# General vesicular transport factor p115 (USO1), Homo sapiens (entries 1 to 281 of 1127)

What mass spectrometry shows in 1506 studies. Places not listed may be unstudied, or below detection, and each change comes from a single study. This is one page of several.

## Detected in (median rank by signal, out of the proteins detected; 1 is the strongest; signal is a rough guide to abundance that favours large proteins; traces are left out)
CA1 region of hippocampus | #87 of 5300 (1 study)
osteoblasts | #160 of 7100 (1 study)
THP-1 macrophages (Homo sapiens with Vaccinia virus) | #200 of 7200 (1 study)
RC-K8 cells | #220 of 7800 (1 study)
A-498 cells | #230 of 7400 (1 study)
prostate cancer organoids | #240 of 7100 (1 study)
iPSC-derived retinal pigment epithelium | #260 of 7600 (1 study)
BT-474 cells | #240 of 5800 (4 studies, 76 to 380)
kidney tubular epithelial cells | #300 of 9200 (1 study)
UPMM2 cells | #170 of 3000 (1 study)
RERF-LC-KJ cells | #180 of 3300 (1 study)
osteosarcoma cells | #270 of 7100 (1 study)
bone marrow mesenchymal stem cells | #240 of 5500 (2 studies, 150 to 330)
HFFF-TERT fibroblasts (Homo sapiens with Human betaherpesvirus 5) | #280 of 7000 (2 studies, 210 to 340)
MRC-5 cells (Homo sapiens with Simian adenovirus Y25 with Severe acute respiratory syndrome coronavirus 2) | #260 of 5900 (1 study)
bone marrow plasma cells | #210 of 3900 (1 study)
UPMM3 cells | #190 of 3200 (1 study)
placenta barrier model | #290 of 7000 (1 study)
ovarian clear cell carcinoma cells | #280 of 6100 (1 study)
cartilage chondrocytes | #200 of 3100 (1 study)
nasal mucosa | #230 of 4000 (1 study)
giant cell tumor of bone cells | #320 of 7000 (1 study)
circulating osteoprogenitor cells | #200 of 2900 (1 study)
N/TERT-1 keratinocytes | #310 of 6900 (1 study)
mesangial cells | #320 of 6800 (1 study)
lymphoblastoid cells | #230 of 3600 (2 studies, 220 to 250)
TT cells | #360 of 8100 (1 study)
pleura | #300 of 5500 (1 study)
retinal pigment epithelium | #350 of 7100 (1 study)
iPSC-derived neural cells | #380 of 8300 (1 study)
synovial membrane | #360 of 7000 (1 study)
SNU-C5 cells (Homo sapiens with Escherichia coli) | #420 of 9100 (1 study)
mammary xenograft tumor (Homo sapiens with Mus musculus) | #400 of 8100 (1 study)
pancreatic neuroendocrine neoplasm | #370 of 7000 (1 study)
LS180 cells | #470 of 11000 (1 study)
Huh7 cells (Homo sapiens with SARS coronavirus) | #370 of 6500 (1 study)
stem cell-derived cerebral organoids | #340 of 5600 (1 study)
lentoid bodies | #430 of 8700 (1 study)
TEX cells | #380 of 6800 (1 study)
pancreatic islets | #320 of 4700 (3 studies, 41 to 660)
fibroblasts (Homo sapiens with Murine respirovirus) | #410 of 7300 (1 study)
HFFF2 cells (Homo sapiens with Human betaherpesvirus 5) | #400 of 6800 (1 study)
iPSC-derived neuronal cells | #420 of 7600 (1 study)
HFFF2 cells | #400 of 6700 (1 study)
KBM-7 cells | #420 of 7500 (1 study)
HLE-B3 cells | #330 of 4600 (1 study)
HFFF-TERT fibroblasts | #400 of 6900 (2 studies, 370 to 440)
BxPC-3 cells | #280 of 3300 (3 studies, 280 to 730)
NALM-6 cells | #450 of 8100 (1 study)
NCI-H1568 cells | #420 of 7200 (1 study)
fibroblasts (Homo sapiens with human cytomegalovirus) | #410 of 6600 (1 study)
OCI-Ly1 cells | #450 of 7900 (1 study)
mesenchymal stem cells | #350 of 4800 (4 studies, 87 to 1400)
Ewing sarcoma cells | #440 of 7300 (1 study)
HFFF-TERT fibroblasts (Homo sapiens with Vaccinia virus) | #430 of 6900 (2 studies, 370 to 490)
KM12L4a cells | #390 of 5600 (1 study)
SNU-C5 cells | #460 of 8000 (1 study)
cholangiocytes | #450 of 7500 (1 study)
cancer-associated fibroblasts | #430 of 6700 (2 studies, 250 to 600)
MCF7 and T47D cells | #460 of 7400 (1 study)
NCI-H929 cells | #490 of 8500 (1 study)
olfactory neuroepithelial cells | #290 of 2900 (1 study)
luminal progenitor cells | #410 of 5800 (1 study)
SGBS preadipocytes | #280 of 2600 (1 study)
skin-derived mast cells | #350 of 4100 (1 study)
pericytes (Homo sapiens with Human immunodeficiency virus 1 with Severe acute respiratory syndrome coronavirus 2) | #440 of 6500 (1 study)
pancreatic tumor | #490 of 7600 (3 studies, 400 to 590)
liver spheroids | #340 of 3700 (2 studies, 290 to 400)
premotor cortex | #340 of 3700 (1 study)
WM239A cells | #480 of 7200 (1 study)
testis | #360 of 3900 (2 studies, 96 to 620)
pericytes (Homo sapiens with Severe acute respiratory syndrome coronavirus 2) | #460 of 6500 (1 study)
myoblasts (Homo sapiens with Zika virus) | #330 of 3300 (1 study)
pericytes | #470 of 6500 (1 study)
Ewing sarcoma xenograft tumors (Homo sapiens with Mus musculus) | #440 of 5600 (1 study)
1321N1 cells | #620 of 11000 (1 study)
HCCLM3 cells | #460 of 5800 (1 study)
pancreatic duct-like organoids | #430 of 5200 (2 studies, 320 to 550)
articular chondrocytes | #520 of 7200 (1 study)
cultured breast cell line | #510 of 6900 (1 study)
cancer cell lines | #510 of 6900 (2 studies, 440 to 580)
HepAD38 cells | #410 of 4400 (1 study)
exocrine pancreas | #470 of 5800 (2 studies, 380 to 570)
coronary artery smooth muscle cells | #380 of 3600 (2 studies, 370 to 390)
LNCaP AI cells | #520 of 6700 (1 study)
PSN1 cells | #600 of 8900 (1 study)
pancreas | #380 of 3600 (6 studies, 210 to 1800)
skeletal muscle myotubes | #380 of 3400 (2 studies, 210 to 540)
U251 cells | #480 of 5400 (3 studies, 470 to 880)
NT2-D1 cells | #450 of 4800 (1 study)
A549-hACE2 cells | #530 of 6700 (1 study)
Patu-T cells | #340 of 2800 (1 study)
cortical organoids | #460 of 4900 (4 studies, 270 to 630)
urothelial tumoroids | #400 of 3800 (1 study)
A549-hACE2 cells (Homo sapiens with Severe acute respiratory syndrome coronavirus 2) | #540 of 6700 (1 study)
hepatic progenitor cells | #380 of 3400 (1 study)
induced hepatocytes | #510 of 5900 (1 study)
ERα-CALUX cells | #460 of 4700 (1 study)
meibomian gland carcinoma cells | #410 of 3800 (1 study)
KMS-34 cells | #450 of 4700 (1 study)
THP-1 cells (Homo sapiens with Mycobacterium marinum) | #370 of 3100 (1 study)
GSC456 glioblastoma stem cells | #560 of 7000 (1 study)
A549 cells (Homo sapiens with Simian adenovirus Y25 with Severe acute respiratory syndrome coronavirus 2) | #530 of 6400 (1 study)
embryoid bodies | #570 of 7200 (1 study)
MRC-5 cells | #400 of 3500 (3 studies, 270 to 570)
fibroblasts | #510 of 5700 (6 studies, 380 to 780)
iPS cells | #390 of 3400 (5 studies, 350 to 500)
metastatic tumor | #310 of 2100 (1 study)
iPSC-derived astrocytes (Homo sapiens with JC polyomavirus) | #600 of 7600 (1 study)
SW480 and SW620 cells | #410 of 3700 (1 study)
Tig120 fibroblasts | #400 of 3500 (1 study)
myospheres | #340 of 2500 (1 study)
HFF-1 cells (Homo sapiens with Human betaherpesvirus 5) | #500 of 5100 (1 study)
induced pluripotent stem cells | #580 of 7000 (20 studies, middle half 470 to 790)
cervical squamous cell carcinoma cells | #560 of 6300 (1 study)
HEK293T cells (Homo sapiens with Severe acute respiratory syndrome coronavirus 2) | #510 of 5200 (1 study)
OKF6/TERT1 cells | #450 of 4100 (1 study)
MCF7-TR cells | #400 of 3100 (1 study)
BT-549 cells | #550 of 5900 (4 studies, 340 to 760)
ileum | #430 of 3500 (1 study)
iPSC-derived cardioids | #490 of 4600 (1 study)
differentiated neural progenitor cells | #560 of 5900 (1 study)
myoblasts | #370 of 2700 (2 studies, 360 to 380)
SW1990 cells | #610 of 7000 (1 study)
ovarian tumor | #620 of 7300 (3 studies, 530 to 1300)
mammary epithelial and breast cancer cell lines | #480 of 4300 (1 study)
adipose-derived stem cells | #410 of 3100 (1 study)
liver microtissues | #270 of 1300 (1 study)
lung tumor | #510 of 4700 (5 studies, 210 to 1200)
UPMD2 cells | #420 of 3200 (1 study)
SUM159PT cells | #560 of 5600 (5 studies, 360 to 1800)
SK-MEL-28 cells | #620 of 7000 (2 studies, 380 to 860)
bone marrow stromal cells | #390 of 2800 (2 studies, 350 to 440)
VL-17A cells | #580 of 6100 (1 study)
honeycomb cyst airway | #440 of 3500 (1 study)
SK-N-SH cells (Homo sapiens with Severe acute respiratory syndrome coronavirus 2) | #510 of 4600 (1 study)
T-ALL cells | #520 of 4800 (2 studies, 380 to 660)
adipocytes | #460 of 3700 (2 studies, 280 to 640)
MDA-MB-231-LM2 cells | #560 of 5600 (1 study)
cultured cancer cells | #690 of 8300 (1 study)
CD34+ hematopoietic stem/progenitor cells | #630 of 7000 (1 study)
ME-1 cells | #580 of 5800 (1 study)
midbrain organoids | #500 of 4400 (2 studies, 500 to 510)
oocytes | #330 of 1900 (1 study)
Huh7 cells (Homo sapiens with MERS coronavirus) | #630 of 6900 (1 study)
SUIT-2.028 cells | #320 of 1700 (1 study)
MOLT-4 cells | #570 of 5600 (2 studies, 430 to 710)
patient-derived tumoroids | #620 of 6600 (1 study)
liver sinusoidal endothelial cells | #640 of 6800 (1 study)
ABC-1 cells | #440 of 3300 (1 study)
tumor | #610 of 6200 (1 study)
melanoma | #660 of 7300 (3 studies, 480 to 1400)
ARPE-19 cells | #630 of 6600 (2 studies, 260 to 1000)
bronchial epithelial cells | #480 of 3700 (3 studies, 160 to 610)
NCI-H838 cells | #440 of 3100 (1 study)
SCC13 cells | #520 of 4400 (1 study)
granulosa cells | #500 of 4000 (4 studies, 360 to 940)
hepatic stellate cells | #630 of 6400 (1 study)
pancreatic tumor epithelium | #450 of 3200 (1 study)
CHME3 cells | #490 of 3800 (1 study)
THP-1 macrophages | #550 of 4800 (9 studies, middle half 480 to 980)
bone marrow stromal stem cells | #480 of 3700 (1 study)
TIG-3 cells | #650 of 6700 (1 study)
WI-38 cells | #400 of 2500 (1 study)
macrophages | #480 of 3600 (2 studies, 350 to 620)
U1 cells (Homo sapiens with Human immunodeficiency virus 1) | #650 of 6400 (1 study)
LNCaP cells | #570 of 5000 (8 studies, middle half 490 to 700)
valve interstitial cells | #700 of 7600 (1 study)
SEM cells | #730 of 8100 (1 study)
SU.86.86 cells | #720 of 7900 (1 study)
Caco-2 cells (Homo sapiens with Severe acute respiratory syndrome coronavirus 2) | #580 of 5100 (4 studies, 410 to 750)
gingival fibroblasts (Homo sapiens with Human alphaherpesvirus 1) | #580 of 5200 (1 study)
EOL-1 cells | #620 of 5900 (1 study)
exocrine pancreas parenchyma | #400 of 2500 (1 study)
dermal microvascular endothelial cells | #670 of 6700 (2 studies, 250 to 1100)
kidney tubulointerstitium | #680 of 6800 (1 study)
HCT116 cells | #600 of 5400 (32 studies, middle half 510 to 810)
stem cell-derived cardiomyocyte aggregates | #520 of 4000 (1 study)
PNT1A cells | #600 of 5300 (1 study)
hepatocyte-like cells | #470 of 3300 (1 study)
urothelial tumor cells | #510 of 3700 (1 study)
embryonic stem cells | #700 of 7100 (6 studies, 320 to 1200)
urothelial cells | #720 of 7500 (1 study)
prostate tumor orthograft (Homo sapiens with Mus musculus) | #450 of 3000 (1 study)
urothelial cells (Homo sapiens with BK polyomavirus) | #730 of 7500 (1 study)
hESC-derived organoids | #710 of 7200 (1 study)
metastatic pancreatic ductal adenocarcinoma tumor | #710 of 7000 (1 study)
451Lu cells | #530 of 4000 (1 study)
dental pulp stem cells | #560 of 4400 (1 study)
skin fibroblasts | #520 of 3800 (9 studies, middle half 430 to 580)
pluripotent stem cell-derived neurons | #540 of 4100 (1 study)
H226 cells | #480 of 3100 (1 study)
MEL202 R625G-DEG cells | #760 of 7900 (1 study)
low-density neutrophils | #490 of 3200 (1 study)
podocytes | #440 of 2700 (2 studies, 300 to 580)
H9 embryonic stem cells | #580 of 4600 (1 study)
NB1 cells | #780 of 8300 (2 studies, 420 to 1100)
DKFZ-BT66 cells | #650 of 5700 (1 study)
NCI-H292 cells | #390 of 2000 (1 study)
HUVEC | #670 of 6000 (7 studies, 430 to 970)
bronchial epithelial cells (Homo sapiens with Severe acute respiratory syndrome coronavirus 2) | #640 of 5400 (1 study)
Panc 10.05 cells | #640 of 5500 (1 study)
MDA-MB-468 cells | #650 of 5600 (5 studies, 320 to 1000)
dermal lymphatic endothelial cells | #590 of 4600 (1 study)
dentate gyrus | #610 of 4900 (1 study)
internal thoracic artery endothelial cells | #480 of 3000 (1 study)
iPSC-derived myoblasts | #660 of 5700 (1 study)
bronchial epithelial cells (Homo sapiens with Severe acute respiratory syndrome-related coronavirus) | #640 of 5400 (1 study)
peripheral blood leukocytes | #560 of 4100 (1 study)
astrocytes (Homo sapiens with Severe acute respiratory syndrome coronavirus 2) | #660 of 5600 (1 study)
sperm | #510 of 3300 (8 studies, middle half 390 to 1100)
low-grade serous ovarian carcinoma cell lines | #650 of 5500 (1 study)
92-1 cells | #480 of 2900 (1 study)
intervertebral disc (Homo sapiens with Mycobacterium tuberculosis) | #330 of 1400 (1 study)
gastric cancer cell lines | #770 of 7500 (1 study)
pancreatic stroma | #400 of 2000 (1 study)
hTERT RPE-1 cells | #750 of 7100 (3 studies, 290 to 780)
iPSC-derived microglia | #620 of 4800 (4 studies, 220 to 940)
PL-21 cells | #680 of 5700 (1 study)
enteroids | #710 of 6300 (1 study)
intrahepatic cholangiocarcinoma cell lines | #460 of 2700 (1 study)
bone marrow mesenchymal stromal cells | #630 of 4800 (2 studies, 520 to 740)
Mono-Mac-6 cells | #700 of 6000 (1 study)
H4 cells | #650 of 5100 (1 study)
SET-2 cells | #700 of 5900 (1 study)
intestinal organoid monolayers (Homo sapiens with microbial community) | #720 of 6300 (1 study)
AC16 cells (Homo sapiens with Severe acute respiratory syndrome coronavirus 2) | #600 of 4400 (1 study)
JJN-3 cells | #840 of 8400 (1 study)
monocyte-derived dendritic cells | #420 of 2100 (1 study)
LM2 cells | #780 of 7400 (1 study)
pancreatic β-like cell spheroids | #440 of 2400 (1 study)
iPSC-derived cortical neurons | #680 of 5500 (2 studies, 340 to 1000)
adipose tissue mast cells | #500 of 3000 (1 study)
Hs 578T cells | #690 of 5600 (2 studies, 600 to 790)
cultured adipocytes | #710 of 6000 (1 study)
foreskin fibroblasts | #500 of 3000 (3 studies, 350 to 1700)
cerebral organoids | #720 of 6100 (7 studies, 420 to 2800)
H441 cells | #800 of 7600 (3 studies, 770 to 950)
K029A cells | #750 of 6600 (1 study)
RKO cells | #690 of 5600 (8 studies, middle half 610 to 800)
NCM460 cells | #340 of 1300 (1 study)
blood outgrowth endothelial cells | #850 of 8300 (1 study)
HK-2 cells (Homo sapiens with Severe acute respiratory syndrome coronavirus 2) | #610 of 4300 (1 study)
THP-1 cells (Homo sapiens with Semliki Forest virus) | #660 of 4900 (1 study)
SK-BR-3 cells | #700 of 5600 (3 studies, 550 to 1300)
lymphoma cell lines | #900 of 9100 (1 study)
liver endothelial cells | #860 of 8400 (1 study)
organotypic epidermis | #770 of 6700 (1 study)
LS1034 cells | #840 of 7900 (1 study)
HMy2.C1R cells | #830 of 7700 (1 study)
astrocytes (Homo sapiens with Human immunodeficiency virus 1 with Severe acute respiratory syndrome coronavirus 2) | #700 of 5600 (1 study)
peripheral blood mononuclear cells | #730 of 5900 (5 studies, 160 to 1400)
glioma stem cells | #800 of 7000 (3 studies, 660 to 1100)
BJ-5ta cells | #760 of 6400 (1 study)
nasal epithelium ALI culture (Homo sapiens with Severe acute respiratory syndrome coronavirus 2) | #630 of 4300 (1 study)
right atrium | #690 of 5200 (2 studies, 500 to 890)
Calu-3 cells (Homo sapiens with Severe acute respiratory syndrome coronavirus 2) | #830 of 7400 (4 studies, 380 to 1100)
nasal epithelium ALI culture | #630 of 4300 (1 study)
ChiPS4 cells | #600 of 3900 (1 study)
2102Ep cells | #550 of 3200 (1 study)
OCI-AML2 cells | #700 of 5200 (2 studies, 700 to 710)
microglia | #820 of 7200 (1 study)
iPSC-derived endothelial cells | #800 of 6700 (1 study)
prefrontal cortex | #900 of 8500 (1 study)
GAMG cells | #810 of 7000 (2 studies, 810 to 820)
cardiac endothelial cells | #890 of 8400 (1 study)
U-87 MG cells | #700 of 5200 (4 studies, 360 to 1200)
paraganglioma | #570 of 3500 (1 study)
A673 cells | #750 of 5900 (2 studies, 660 to 840)
B-ALL cells | #420 of 1800 (1 study)
UT-7 cells | #750 of 5900 (1 study)
RCC4 cells | #780 of 6300 (1 study)
iPSC-derived astrocytes | #810 of 6800 (4 studies, 370 to 1000)
naive pluripotent stem cells | #640 of 4300 (1 study)
colon goblet cells | #810 of 6800 (1 study)
Huh7 cells (Homo sapiens with Severe acute respiratory syndrome coronavirus 2) | #760 of 5900 (2 studies, 640 to 870)
jejunal enterocytes | #780 of 6200 (1 study)
Expi293F cells | #580 of 3400 (1 study)
DLD-1 cells | #620 of 3800 (9 studies, middle half 490 to 790)
1BR3-hTERT cells | #860 of 7400 (1 study)
mature monocyte-derived dendritic cells | #610 of 3800 (1 study)